## A0A3Q2UHW3 (Guanine nucleotide-binding protein subunit gamma) in Gallus gallus

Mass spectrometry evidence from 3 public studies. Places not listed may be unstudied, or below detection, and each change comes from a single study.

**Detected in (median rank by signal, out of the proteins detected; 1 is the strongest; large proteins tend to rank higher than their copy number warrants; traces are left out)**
midbrain [rank 1800 of 5800 (1 study)]
bursa of Fabricius (Gallus gallus with Reticuloendotheliosis virus) [rank 3600 of 5600 (1 study)]

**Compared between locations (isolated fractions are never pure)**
migrasomes (collagen) vs cell body, in Gallus gallus embryo cells: 3.3-fold higher (n=3)
migrasomes (trypsin) vs cell body, in Gallus gallus embryo cells: 2.8-fold higher (n=2)